Os02g0622400 protein (Os02g0622400), Oryza sativa

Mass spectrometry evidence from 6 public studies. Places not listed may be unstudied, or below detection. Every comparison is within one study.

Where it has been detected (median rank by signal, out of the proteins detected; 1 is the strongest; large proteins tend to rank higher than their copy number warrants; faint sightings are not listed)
- seedling  rank 590 of 4200 (1 study)
- cultured cells  rank 730 of 1900 (1 study)
- seed  rank 1700 of 6000 (1 study)
- leaf  rank 2400 of 7700 (4 studies, 1400 to 5600)